# Syntaxin-binding protein 6 (Stxbp6) in Rattus norvegicus

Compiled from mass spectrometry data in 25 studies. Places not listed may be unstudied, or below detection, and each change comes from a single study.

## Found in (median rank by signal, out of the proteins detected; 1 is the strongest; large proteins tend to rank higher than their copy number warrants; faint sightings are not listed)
trigeminal ganglion | #780 of 4800 (1 study)
medial prefrontal cortex | #1200 of 4500 (1 study)
spinal cord | #1500 of 6700 (2 studies, 1300 to 1700)
cerebral cortex | #1500 of 3900 (1 study)
cerebellar white matter | #1700 of 4900 (1 study)
frontal cortex | #1900 of 5800 (2 studies, 1200 to 2500)
submandibular gland | #1800 of 4700 (1 study)
hippocampus | #1800 of 4600 (8 studies, middle half 1700 to 1900)
cerebellum molecular layer | #2100 of 5100 (1 study)
nucleus accumbens | #2300 of 5900 (2 studies, 1400 to 3200)
neocortex | #1700 of 3300 (1 study)
medial amygdala | #2500 of 4500 (1 study)
heart left ventricle | #2400 of 3900 (1 study)
heart | #2700 of 4400 (3 studies, 2100 to 3300)
primitive heart tube | #3400 of 7100 (1 study)
cortical neurons | #2800 of 4700 (1 study)
left ventricle | #3400 of 5400 (1 study)
left atrium | #3500 of 5600 (1 study)
right atrium | #3700 of 5700 (1 study)
right ventricle | #3600 of 5300 (1 study)
heart primordium | #4700 of 7200 (1 study)

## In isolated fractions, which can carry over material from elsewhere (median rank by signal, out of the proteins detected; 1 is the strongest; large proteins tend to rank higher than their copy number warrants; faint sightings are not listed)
frontal cortex, synaptosomes | #2000 of 6700 (1 study)